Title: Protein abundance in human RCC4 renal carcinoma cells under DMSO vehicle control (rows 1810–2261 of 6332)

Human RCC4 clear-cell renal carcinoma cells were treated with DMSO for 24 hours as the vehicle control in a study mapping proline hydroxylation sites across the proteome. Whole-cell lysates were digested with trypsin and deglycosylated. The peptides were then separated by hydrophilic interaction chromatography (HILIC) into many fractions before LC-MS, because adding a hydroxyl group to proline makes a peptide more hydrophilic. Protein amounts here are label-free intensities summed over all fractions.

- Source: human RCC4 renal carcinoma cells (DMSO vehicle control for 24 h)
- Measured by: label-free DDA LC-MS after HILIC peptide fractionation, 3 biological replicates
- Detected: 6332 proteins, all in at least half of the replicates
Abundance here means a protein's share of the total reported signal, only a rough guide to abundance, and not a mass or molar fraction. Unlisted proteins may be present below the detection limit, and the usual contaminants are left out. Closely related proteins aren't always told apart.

rank	gene	name	amount (ppm)
1810	OSBPL8	Oxysterol-binding protein-related protein 8	81
1811	SF1	Splicing factor 1	81
1812	AKAP9	A-kinase anchor protein 9	81
1813	IFT25	Intraflagellar transport protein 25 homolog	81
1814	NELFA	Negative elongation factor A	81
1815	ZC3H11A	Zinc finger CCCH domain-containing protein 11A	80
1816	PYM1	Partner of Y14 and mago	80
1817	NUP205	Nuclear pore complex protein Nup205	80
1818	MRPL45	Large ribosomal subunit protein mL45	80
1819	NOP53	Ribosome biogenesis protein NOP53	80
1820	GPX4	Phospholipid hydroperoxide glutathione peroxidase GPX4	80
1821	GTF2F2	General transcription factor IIF subunit 2	80
1822	DOCK10	Dedicator of cytokinesis protein 10	80
1823	PDCD6	Programmed cell death protein 6	80
1824	UBE3C	Ubiquitin-protein ligase E3C	80
1825	BLM	RecQ-like DNA helicase BLM	80
1826	MTDH	Protein LYRIC	80
1827	DCDC2	Doublecortin domain-containing protein 2	80
1828	RPS6KA3	Ribosomal protein S6 kinase alpha-3	80
1829	PALLD	Palladin	80
1830	POGLUT3	Protein O-glucosyltransferase 3	80
1831	ADPRS	ADP-ribosylhydrolase ARH3	80
1832	NNT	NAD(P) transhydrogenase, mitochondrial	80
1833	IVD	Isovaleryl-CoA dehydrogenase, mitochondrial	80
1834	NOL6	Nucleolar protein 6	80
1835	TACO1	Translational activator of cytochrome c oxidase 1	80
1836	DIAPH1	Protein diaphanous homolog 1	79
1837	SCARB2	Lysosome membrane protein 2	79
1838	CYRIB	CYFIP-related Rac1 interactor B	79
1839	TPP1	Tripeptidyl-peptidase 1	79
1840	TAPBP	Tapasin	79
1841	PFDN5	Prefoldin subunit 5	79
1842	THOC3	THO complex subunit 3	79
1843	DYNLT1	Dynein light chain Tctex-type 1	79
1844	ARMT1	Damage-control phosphatase ARMT1	79
1845	POR	NADPH--cytochrome P450 reductase	79
1846	RETREG3	Reticulophagy regulator 3	79
1847	SRRT	Serrate RNA effector molecule homolog	78
1848	APOBEC3B	DNA dC->dU-editing enzyme APOBEC-3B	78
1849	EMG1	Ribosomal RNA small subunit methyltransferase NEP1	78
1850	VPS33A	Vacuolar protein sorting-associated protein 33A	78
1851	ICAM1	Intercellular adhesion molecule 1	78
1852	SNAP23	Synaptosomal-associated protein 23	78
1853	TIMM50	Mitochondrial import inner membrane translocase subunit TIM50	78
1854	AATF	Protein AATF	78
1855	GALK1	Galactokinase	78
1856	PPP1R7	Protein phosphatase 1 regulatory subunit 7	78
1857	LMO7	LIM domain only protein 7	78
1858	RPL26L1	Ribosomal protein uL24-like	78
1859	FAF2	FAS-associated factor 2	78
1860	FIS1	Mitochondrial fission 1 protein	78
1861	ACSL3	Fatty acid CoA ligase Acsl3	78
1862	NCKAP1	Nck-associated protein 1	78
1863	GOLGA3	Golgin subfamily A member 3	78
1864	PTDSS1	Phosphatidylserine synthase 1	78
1865	GLOD4	Glyoxalase domain-containing protein 4	78
1866	STBD1	Starch-binding domain-containing protein 1	78
1867	EXOC2	Exocyst complex component 2	77
1868	AFTPH	Aftiphilin	77
1869	TMED9	Transmembrane emp24 domain-containing protein 9	77
1870	SF3B5	Splicing factor 3B subunit 5	77
1871	GSPT2	Eukaryotic peptide chain release factor GTP-binding subunit ERF3B	77
1872	ZC3HAV1	Zinc finger CCCH-type antiviral protein 1	77
1873	TBCE	Tubulin-specific chaperone E	77
1874	QDPR	Dihydropteridine reductase	77
1875	GNPNAT1	Glucosamine 6-phosphate N-acetyltransferase	77
1876	MRPL14	Large ribosomal subunit protein uL14m	77
1877	CD99L2	CD99 antigen-like protein 2	77
1878	PLRG1	Pleiotropic regulator 1	77
1879	TRMT112	Multifunctional methyltransferase subunit TRM112-like protein	77
1880	NUP155	Nuclear pore complex protein Nup155	77
1881	ERGIC3	Endoplasmic reticulum-Golgi intermediate compartment protein 3	77
1882	SHMT1	Serine hydroxymethyltransferase, cytosolic	76
1883	TBCD	Tubulin-specific chaperone D	76
1884	BAZ1B	Tyrosine-protein kinase BAZ1B	76
1885	NDUFA8	NADH dehydrogenase [ubiquinone] 1 alpha subcomplex subunit 8	76
1886	RANBP3	Ran-binding protein 3	76
1887	SH3KBP1	SH3 domain-containing kinase-binding protein 1	76
1888	LSM6	U6 snRNA-associated Sm-like protein LSm6	76
1889	TOMM40	Mitochondrial import receptor subunit TOM40 homolog	76
1890	SCAMP1	Secretory carrier-associated membrane protein 1	76
1891	NAA35	N-alpha-acetyltransferase 35, NatC auxiliary subunit	76
1892	SFXN1	Sideroflexin-1	76
1893	LRRC8E	Volume-regulated anion channel subunit LRRC8E	76
1894	FARSB	Phenylalanine--tRNA ligase beta subunit	76
1895	IPO4	Importin-4	76
1896	STAT3	Signal transducer and activator of transcription 3	76
1897	KIRREL1	Kin of IRRE-like protein 1	76
1898	BCAR1	Breast cancer anti-estrogen resistance protein 1	76
1899	PPP6C	Serine/threonine-protein phosphatase 6 catalytic subunit	76
1900	OGA	Protein O-GlcNAcase	76
1901	NR2C2AP	Nuclear receptor 2C2-associated protein	75
1902	AIDA	Axin interactor, dorsalization-associated protein	75
1903	ABCB1	ATP-dependent translocase ABCB1	75
1904	CRNKL1	Crooked neck-like protein 1	75
1905	NDRG3	Protein NDRG3	75
1906	MAZ	Myc-associated zinc finger protein	75
1907	FMNL1	Formin-like protein 1	75
1908	MEMO1	Protein MEMO1	75
1909	TST	Thiosulfate sulfurtransferase	75
1910	STEAP3	Metalloreductase STEAP3	75
1911	CIAPIN1	Anamorsin	75
1912	CSNK2A2	Casein kinase II subunit alpha'	74
1913	CHTOP	Chromatin target of PRMT1 protein	74
1914	HDAC7	Histone deacetylase 7	74
1915	CTSC	Dipeptidyl peptidase 1	74
1916	RAB38	Ras-related protein Rab-38	74
1917	TMEM30A	Cell cycle control protein 50A	74
1918	ANKLE2	Ankyrin repeat and LEM domain-containing protein 2	74
1919	CSTF2	Cleavage stimulation factor subunit 2	74
1920	LGALS8	Galectin-8	74
1921	IGBP1	Immunoglobulin-binding protein 1	74
1922	CRKL	Crk-like protein	74
1923	TBL2	Transducin beta-like protein 2	74
1924	ASMTL	Probable bifunctional dTTP/UTP pyrophosphatase/methyltransferase protein	74
1925	TOMM34	Mitochondrial import receptor subunit TOM34	74
1926	SWAP70	Switch-associated protein 70	74
1927	DDX46	Probable ATP-dependent RNA helicase DDX46	74
1928	PLXNB2	Plexin-B2	73
1929	ITSN1	Intersectin-1	73
1930	HCCS	Holocytochrome c-type synthase	73
1931	PAM	Peptidyl-glycine alpha-amidating monooxygenase	73
1932	FHL1	Four and a half LIM domains protein 1	73
1933	ASS1	Argininosuccinate synthase	73
1934	RIPK1	Receptor-interacting serine/threonine-protein kinase 1	73
1935	SYNC	Syncoilin	73
1936	NUP214	Nuclear pore complex protein Nup214	73
1937	SMC4	Structural maintenance of chromosomes protein 4	73
1938	MOGS	Mannosyl-oligosaccharide glucosidase	73
1939	HDAC2	Histone deacetylase 2	73
1940	FERMT2	Fermitin family homolog 2	73
1941	PRCP	Lysosomal Pro-X carboxypeptidase	73
1942	DAP3	Small ribosomal subunit protein mS29	73
1943	DCBLD2	Discoidin, CUB and LCCL domain-containing protein 2	73
1944	TOM1	Target of Myb1 membrane trafficking protein	72
1945	DDX60L	Probable ATP-dependent RNA helicase DDX60-like	72
1946	PPIE	Peptidyl-prolyl cis-trans isomerase E	72
1947	GALNT7	N-acetylgalactosaminyltransferase 7	72
1948	ARL3	ADP-ribosylation factor-like protein 3	72
1949	ACP1	Low molecular weight phosphotyrosine protein phosphatase	72
1950	DPP4	Dipeptidyl peptidase 4	72
1951	PPP2R5D	Serine/threonine-protein phosphatase 2A 56 kDa regulatory subunit delta isoform	72
1952	LSM4	U6 snRNA-associated Sm-like protein LSm4	72
1953	ATP6V1C1	V-type proton ATPase subunit C 1	72
1954	IDE	Insulin-degrading enzyme	72
1955	RHEB	GTP-binding protein Rheb	72
1956	OSTC	Oligosaccharyltransferase complex subunit OSTC	72
1957	SEC24C	Protein transport protein Sec24C	72
1958	PYCR2	Pyrroline-5-carboxylate reductase 2	72
1959	TNPO2	Transportin-2	72
1960	GATAD2A	Transcriptional repressor p66-alpha	72
1961	CISD2	CDGSH iron-sulfur domain-containing protein 2	72
1962	METAP2	Methionine aminopeptidase 2	72
1963	NANS	N-acetylneuraminate-9-phosphate synthase	71
1964	TRRAP	Transformation/transcription domain-associated protein	71
1965	UBL5	Ubiquitin-like protein 5	71
1966	PPP1R12C	Protein phosphatase 1 regulatory subunit 12C	71
1967	MAP2K1	Dual specificity mitogen-activated protein kinase kinase 1	71
1968	PRPSAP2	Phosphoribosyl pyrophosphate synthase-associated protein 2	71
1969	FKBP7	Peptidyl-prolyl cis-trans isomerase FKBP7	71
1970	LAS1L	Ribosomal biogenesis protein LAS1L	71
1971	UBE2K	Ubiquitin-conjugating enzyme E2 K	71
1972	ADAM9	Disintegrin and metalloproteinase domain-containing protein 9	71
1973	PSMF1	Proteasome inhibitor PI31 subunit	71
1974	CHD1	Chromodomain-helicase-DNA-binding protein 1	71
1975	TUBG1/TUBG2	Tubulin gamma-1 chain	71
1976	CYFIP2	Cytoplasmic FMR1-interacting protein 2	71
1977	TNPO3	Transportin-3	71
1978	RAD50	DNA repair protein RAD50	71
1979	TMEM214	Transmembrane protein 214	71
1980	NUP35	Nucleoporin NUP35	70
1981	MYO9B	Unconventional myosin-IXb	70
1982	PSMD5	26S proteasome non-ATPase regulatory subunit 5	70
1983	TAOK2	Serine/threonine-protein kinase TAO2	70
1984	DDX47	Probable ATP-dependent RNA helicase DDX47	70
1985	COMMD9	COMM domain-containing protein 9	70
1986	ENSA	Alpha-endosulfine	70
1987	ALDH9A1	4-trimethylaminobutyraldehyde dehydrogenase	70
1988	NCLN	BOS complex subunit NCLN	70
1989	EIF4EBP1	Eukaryotic translation initiation factor 4E-binding protein 1	70
1990	PPIG	Peptidyl-prolyl cis-trans isomerase G	70
1991	FKBP5	Peptidyl-prolyl cis-trans isomerase FKBP5	70
1992	EIF2B3	Translation initiation factor eIF2B subunit gamma	70
1993	FAM114A1	Protein NOXP20	70
1994	SURF4	Surfeit locus protein 4	70
1995	PIN4	Peptidyl-prolyl cis-trans isomerase NIMA-interacting 4	70
1996	SRRM1	Serine/arginine repetitive matrix protein 1	70
1997	PEX5	Peroxisomal targeting signal 1 receptor	70
1998	ERC1	ELKS/Rab6-interacting/CAST family member 1	70
1999	MTCH1	Mitochondrial carrier homolog 1	70
2000	CEP170	Centrosomal protein of 170 kDa	70
2001	SART3	Spliceosome associated factor 3, U4/U6 recycling protein	70
2002	PTPN14	Tyrosine-protein phosphatase non-receptor type 14	70
2003	AIF1L	Allograft inflammatory factor 1-like	69
2004	UFL1	E3 UFM1-protein ligase 1	69
2005	SF3A2	Splicing factor 3A subunit 2	69
2006	BST2	Bone marrow stromal antigen 2	69
2007	NTMT1	N-terminal Xaa-Pro-Lys N-methyltransferase 1	69
2008	ITPRID2	Protein ITPRID2	69
2009	STRN4	Striatin-4	69
2010	MCFD2	Multiple coagulation factor deficiency protein 2	69
2011	DLGAP4	Disks large-associated protein 4	69
2012	SNAP29	Synaptosomal-associated protein 29	69
2013	LTV1	Protein LTV1 homolog	69
2014	NDUFS1	NADH-ubiquinone oxidoreductase 75 kDa subunit, mitochondrial	69
2015	STIM1	Stromal interaction molecule 1	69
2016	AFF4	AF4/FMR2 family member 4	69
2017	CNBP	CCHC-type zinc finger nucleic acid binding protein	69
2018	GCLM	Glutamate--cysteine ligase regulatory subunit	69
2019	DDX20	Probable ATP-dependent RNA helicase DDX20	69
2020	LAMB1	Laminin subunit beta-1	68
2021	SAMM50	Sorting and assembly machinery component 50 homolog	68
2022	EPHA2	Ephrin type-A receptor 2	68
2023	CASP4	Caspase-4	68
2024	TBC1D10B	TBC1 domain family member 10B	68
2025	FNDC3A	Fibronectin type-III domain-containing protein 3A	68
2026	PLBD2	Putative phospholipase B-like 2	68
2027	ATP5PF	ATP synthase peripheral stalk subunit F6, mitochondrial	68
2028	SLC27A1	Long-chain fatty acid transport protein 1	68
2029	RCC2	Protein RCC2	68
2030	CDCP1	CUB domain-containing protein 1	68
2031	RBM39	RNA-binding protein 39	68
2032	UQCRFS1	Cytochrome b-c1 complex subunit Rieske, mitochondrial	68
2033	GBF1	Golgi-specific brefeldin A-resistance guanine nucleotide exchange factor 1	68
2034	H1-10	Histone H1.10	68
2035	VTA1	Vacuolar protein sorting-associated protein VTA1 homolog	68
2036	ASDURF	ASNSD1 upstream open reading frame protein	68
2037	MAST2	Microtubule-associated serine/threonine-protein kinase 2	68
2038	HYPK	Huntingtin-interacting protein K	68
2039	ATP5MJ	ATP synthase F(0) complex subunit j, mitochondrial	68
2040	COX17	Cytochrome c oxidase copper chaperone	68
2041	UBTF	Nucleolar transcription factor 1	68
2042	DHCR7	7-dehydrocholesterol reductase	67
2043	LNPK	Endoplasmic reticulum junction formation protein lunapark	67
2044	GGT1	Glutathione hydrolase 1 proenzyme	67
2045	HBS1L	HBS1-like protein	67
2046	FAM83H	Protein FAM83H	67
2047	GSK3A	Glycogen synthase kinase-3 alpha	67
2048	MPRIP	Myosin phosphatase Rho-interacting protein	67
2049	PLEKHA2	Pleckstrin homology domain-containing family A member 2	67
2050	VPS28	Vacuolar protein sorting-associated protein 28 homolog	67
2051	ME2	NAD-dependent malic enzyme, mitochondrial	67
2052	TPX2	Targeting protein for Xklp2	67
2053	C11orf68	UPF0696 protein C11orf68	67
2054	NF2	Merlin	67
2055	KPNA1	Importin subunit alpha-5	67
2056	NMES1	Normal mucosa of esophagus-specific gene 1 protein	67
2057	CREG1	Protein CREG1	67
2058	PARP4	Protein mono-ADP-ribosyltransferase PARP4	67
2059	EIF2B1	Translation initiation factor eIF2B subunit alpha	67
2060	SRP54	Signal recognition particle subunit SRP54	67
2061	MRE11	Double-strand break repair protein MRE11	67
2062	TOP2B	DNA topoisomerase 2-beta	67
2063	ATP5MF	ATP synthase F(0) complex subunit f, mitochondrial	67
2064	RAE1	mRNA export factor RAE1	67
2065	KIF14	Kinesin-like protein KIF14	66
2066	CTBP1	C-terminal-binding protein 1	66
2067	GAR1	H/ACA ribonucleoprotein complex subunit 1	66
2068	GTPBP3	5-taurinomethyluridine-[tRNA] synthase subunit GTPB3, mitochondrial	66
2069	MVD	Diphosphomevalonate decarboxylase	66
2070	PPIC	Peptidyl-prolyl cis-trans isomerase C	66
2071	UTP3	Something about silencing protein 10	66
2072	DCTN3	Dynactin subunit 3	66
2073	PSIP1	PC4 and SFRS1-interacting protein	66
2074	CCDC47	PAT complex subunit CCDC47	66
2075	CST3	Cystatin-C	66
2076	RELCH	RAB11-binding protein RELCH	66
2077	MYO5A	Unconventional myosin-Va	66
2078	SLC35A4	SLC35A4 upstream open reading frame protein	66
2079	RRP15	RRP15-like protein	66
2080	PURB	Transcriptional regulator protein Pur-beta	66
2081	COPS8	COP9 signalosome complex subunit 8	66
2082	GSTT1	Glutathione S-transferase theta-1	66
2083	TBC1D2	TBC1 domain family member 2A	66
2084	RRAD	GTP-binding protein RAD	66
2085	L3HYPDH	Trans-3-hydroxy-L-proline dehydratase	65
2086	PPP3CA	Protein phosphatase 3 catalytic subunit alpha	65
2087	RSF1	Remodeling and spacing factor 1	65
2088	STUB1	E3 ubiquitin-protein ligase CHIP	65
2089	MFAP1	Microfibrillar-associated protein 1	65
2090	ATRX	Transcriptional regulator ATRX	65
2091	SDC1	Syndecan-1	65
2092	ARL1	ADP-ribosylation factor-like protein 1	65
2093	MAGED4	Melanoma-associated antigen D4	65
2094	COPS6	COP9 signalosome complex subunit 6	65
2095	PDE10A	cAMP and cAMP-inhibited cGMP 3',5'-cyclic phosphodiesterase 10A	65
2096	UBXN1	UBX domain-containing protein 1	65
2097	ZFR	Zinc finger RNA-binding protein	65
2098	CENPF	Centromere protein F	65
2099	PIK3C2A	Phosphatidylinositol 4-phosphate 3-kinase C2 domain-containing subunit alpha	65
2100	YIF1B	Protein YIF1B	65
2101	DAP	Death-associated protein 1	65
2102	DYNC1LI1	Cytoplasmic dynein 1 light intermediate chain 1	65
2103	PCNP	PEST proteolytic signal-containing nuclear protein	65
2104	ABCF2	ATP-binding cassette sub-family F member 2	64
2105	TMEM165	Putative divalent cation/proton antiporter TMEM165	64
2106	MYG1	MYG1 exonuclease	64
2107	IFITM3/IFITM1/IFITM2	Interferon-induced transmembrane protein 3	64
2108	VAC14	Protein VAC14 homolog	64
2109	LGALS3	Galectin-3	64
2110	IFI16	Gamma-interferon-inducible protein 16	64
2111	CYC1	Cytochrome c1, heme protein, mitochondrial	64
2112	AURKB	Aurora kinase B	64
2113	ADGRG1	Adhesion G-protein coupled receptor G1	64
2114	ABHD12	Lysophosphatidylserine lipase ABHD12	64
2115	DAD1	Dolichyl-diphosphooligosaccharide--protein glycosyltransferase subunit DAD1	64
2116	APP	Amyloid-beta precursor protein	64
2117	MICAL2	[F-actin]-monooxygenase MICAL2	64
2118	FDXR	NADPH:adrenodoxin oxidoreductase, mitochondrial	63
2119	CLPP	ATP-dependent Clp protease proteolytic subunit, mitochondrial	63
2120	ARL6IP5	PRA1 family protein 3	63
2121	AGL	Glycogen debranching enzyme	63
2122	AP3D1	AP-3 complex subunit delta-1	63
2123	LEMD2	LEM domain-containing protein 2	63
2124	MTREX	Exosome RNA helicase MTR4	63
2125	PMVK	Phosphomevalonate kinase	63
2126	RHOB	Rho-related GTP-binding protein RhoB	63
2127	TMEM245	Transmembrane protein 245	63
2128	VPS13A	Intermembrane lipid transfer protein VPS13A	63
2129	POLR2G	DNA-directed RNA polymerase II subunit RPB7	63
2130	FTL	Ferritin light chain	63
2131	TACC1	Transforming acidic coiled-coil-containing protein 1	63
2132	NUP50	Nuclear pore complex protein Nup50	63
2133	DDAH1	N(G),N(G)-dimethylarginine dimethylaminohydrolase 1	63
2134	STK10	Serine/threonine-protein kinase 10	63
2135	DCK	Deoxycytidine kinase	63
2136	GPRIN1	G protein-regulated inducer of neurite outgrowth 1	62
2137	ZC3H4	Zinc finger CCCH domain-containing protein 4	62
2138	SPCS1	Signal peptidase complex subunit 1	62
2139	GRB2	Growth factor receptor-bound protein 2	62
2140	NR3C1	Glucocorticoid receptor	62
2141	NXF1	Nuclear RNA export factor 1	62
2142	GNE	Bifunctional UDP-N-acetylglucosamine 2-epimerase/N-acetylmannosamine kinase	62
2143	SAP18	Histone deacetylase complex subunit SAP18	62
2144	SRPK1	SRSF protein kinase 1	62
2145	APBB1IP	Amyloid beta A4 precursor protein-binding family B member 1-interacting protein	62
2146	CD81	CD81 antigen	62
2147	MRPS10	Small ribosomal subunit protein uS10m	62
2148	IMPA1	Inositol monophosphatase 1	62
2149	ABLIM3	Actin-binding LIM protein 3	62
2150	Q6ZSR9	Uncharacterized protein FLJ45252	62
2151	PHF5A	PHD finger-like domain-containing protein 5A	62
2152	CUL1	Cullin-1	62
2153	CLASP1	CLIP-associating protein 1	62
2154	SDF2L1	Stromal cell-derived factor 2-like protein 1	62
2155	PRMT5	Protein arginine N-methyltransferase 5	62
2156	ALDH4A1	Delta-1-pyrroline-5-carboxylate dehydrogenase, mitochondrial	62
2157	COA4	Cytochrome c oxidase assembly factor 4 homolog, mitochondrial	62
2158	CPSF1	Cleavage and polyadenylation specificity factor subunit 1	61
2159	MAGT1	Dolichyl-diphosphooligosaccharide--protein glycosyltransferase subunit MAGT1	61
2160	DDX28	Probable ATP-dependent RNA helicase DDX28	61
2161	YTHDF3	YTH domain-containing family protein 3	61
2162	SSH3	Protein phosphatase Slingshot homolog 3	61
2163	TCAF1	TRPM8 channel-associated factor 1	61
2164	SNX9	Sorting nexin-9	61
2165	ZMPSTE24	CAAX prenyl protease 1 homolog	61
2166	KPNA3	Importin subunit alpha-4	61
2167	COX20	Cytochrome c oxidase assembly protein COX20, mitochondrial	61
2168	PARN	Poly(A)-specific ribonuclease PARN	61
2169	ERAP1	Endoplasmic reticulum aminopeptidase 1	61
2170	SCAMP2	Secretory carrier-associated membrane protein 2	61
2171	MRPS35	Small ribosomal subunit protein mS35	61
2172	FARP1	FERM, ARHGEF and pleckstrin domain-containing protein 1	61
2173	EP300	Histone acetyltransferase p300	61
2174	RPP40	Ribonuclease P protein subunit p40	61
2175	PIGT	GPI-anchor transamidase component PIGT	61
2176	CDC40	Pre-mRNA-processing factor 17	61
2177	SFXN3	Sideroflexin-3	61
2178	SAFB2	Scaffold attachment factor B2	61
2179	RIC8A	Chaperone Ric-8A	60
2180	LSS	Lanosterol synthase	60
2181	WASF2	Actin-binding protein WASF2	60
2182	PMPCB	Mitochondrial-processing peptidase subunit beta	60
2183	ZNF532	Zinc finger protein 532	60
2184	PGAM5	Serine/threonine-protein phosphatase PGAM5, mitochondrial	60
2185	MVK	Mevalonate kinase	60
2186	SNRPC	U1 small nuclear ribonucleoprotein C	60
2187	XPO5	Exportin-5	60
2188	COX6B1	Cytochrome c oxidase subunit 6B1	60
2189	TIPRL	TIP41-like protein	60
2190	CYBA	Cytochrome b-245 light chain	60
2191	NRF1	Nuclear respiratory factor 1	60
2192	PLAA	Phospholipase A-2-activating protein	60
2193	TASOR2	Protein TASOR 2	60
2194	BCL2L13	Bcl-2-like protein 13	60
2195	DTNA	Dystrobrevin alpha	60
2196	MRPL15	Large ribosomal subunit protein uL15m	60
2197	ARPC5L	Actin-related protein 2/3 complex subunit 5-like protein	60
2198	IDH3A	Isocitrate dehydrogenase [NAD] subunit alpha, mitochondrial	60
2199	CD40	Tumor necrosis factor receptor superfamily member 5	60
2200	SEC11A	Signal peptidase complex catalytic subunit SEC11A	60
2201	COPS5	COP9 signalosome complex subunit 5	60
2202	GPX8	Probable glutathione peroxidase 8	60
2203	CA9	Carbonic anhydrase 9	60
2204	INPP5B	Type II inositol 1,4,5-trisphosphate 5-phosphatase	60
2205	COPS4	COP9 signalosome complex subunit 4	59
2206	HCFC1	Host cell factor 1	59
2207	GPS1	COP9 signalosome complex subunit 1	59
2208	STK39	STE20/SPS1-related proline-alanine-rich protein kinase	59
2209	LSM14B	Protein LSM14 homolog B	59
2210	TIGAR	Fructose-2,6-bisphosphatase TIGAR	59
2211	YAP1	Transcriptional coactivator YAP1	59
2212	POLR2I	DNA-directed RNA polymerase II subunit RPB9	59
2213	TRIP12	E3 ubiquitin-protein ligase TRIP12	59
2214	DPP9	Dipeptidyl peptidase 9	59
2215	TOLLIP	Toll-interacting protein	59
2216	NIPSNAP1	Protein NipSnap homolog 1	59
2217	IGF2R	Cation-independent mannose-6-phosphate receptor	59
2218	SMAD2	Mothers against decapentaplegic homolog 2	59
2219	LAMB2	Laminin subunit beta-2	59
2220	PLPBP	Pyridoxal phosphate homeostasis protein	59
2221	PEX19	Peroxisomal biogenesis factor 19	59
2222	STAM	Signal transducing adapter molecule 1	59
2223	RAP2B	Ras-related protein Rap-2b	59
2224	LSM5	U6 snRNA-associated Sm-like protein LSm5	59
2225	MIA2	Melanoma inhibitory activity protein 2	59
2226	IAH1	Isoamyl acetate-hydrolyzing esterase 1 homolog	59
2227	TMED7	Transmembrane emp24 domain-containing protein 7	59
2228	DIP2B	Disco-interacting protein 2 homolog B	59
2229	BICC1	Protein bicaudal C homolog 1	59
2230	DUSP23	Dual specificity protein phosphatase 23	59
2231	PTER	N-acetyltaurine hydrolase	58
2232	PRRC2A	Protein PRRC2A	58
2233	NDUFA2	NADH dehydrogenase [ubiquinone] 1 alpha subcomplex subunit 2	58
2234	SCFD1	Sec1 family domain-containing protein 1	58
2235	GRSF1	G-rich sequence factor 1	58
2236	SCAF11	Protein SCAF11	58
2237	DNAJC10	DnaJ homolog subfamily C member 10	58
2238	ARL8B	ADP-ribosylation factor-like protein 8B	58
2239	PTPN13	Tyrosine-protein phosphatase non-receptor type 13	58
2240	LSM2	U6 snRNA-associated Sm-like protein LSm2	58
2241	PI4K2A	Phosphatidylinositol 4-kinase type 2-alpha	58
2242	UBA3	NEDD8-activating enzyme E1 catalytic subunit	58
2243	PELO	Protein pelota homolog	58
2244	C6orf132	Uncharacterized protein C6orf132	58
2245	TSNAX	Translin-associated protein X	58
2246	PGGT1B	Geranylgeranyl transferase type-1 subunit beta	58
2247	RBMS2	RNA-binding motif, single-stranded-interacting protein 2	58
2248	CIAO1	Probable cytosolic iron-sulfur protein assembly protein CIAO1	58
2249	SMARCC1	SWI/SNF complex subunit SMARCC1	58
2250	ISOC2	Isochorismatase domain-containing protein 2	58
2251	ALKBH2	DNA oxidative demethylase ALKBH2	58
2252	ATP6V1G1	V-type proton ATPase subunit G 1	58
2253	FAM50A	Protein FAM50A	58
2254	RNPEPL1	Aminopeptidase RNPEPL1	58
2255	RAB11FIP5	Rab11 family-interacting protein 5	58
2256	CCDC88C	Protein Daple	58
2257	GMPPA	Mannose-1-phosphate guanylyltransferase regulatory subunit alpha	58
2258	NDUFA4	Cytochrome c oxidase subunit NDUFA4	57
2259	SPECC1	Cytospin-B	57
2260	OARD1	ADP-ribose glycohydrolase OARD1	57
2261	DGLUCY	D-glutamate cyclase, mitochondrial	57